Ribosomal protein S19 (RPS19), Chlamydomonas reinhardtii

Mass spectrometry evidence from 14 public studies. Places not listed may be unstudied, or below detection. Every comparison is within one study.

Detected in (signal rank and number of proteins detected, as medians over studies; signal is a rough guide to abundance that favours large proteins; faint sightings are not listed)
cultured cells	no. 210 of 1900 (12 studies, middle half 180 to 260)

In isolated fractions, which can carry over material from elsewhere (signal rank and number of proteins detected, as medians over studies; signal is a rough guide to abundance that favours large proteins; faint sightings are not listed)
cultured cells, extracellular vesicles	no. 88 of 1400 (1 study)
cultured cells, thylakoids	no. 490 of 2200 (1 study)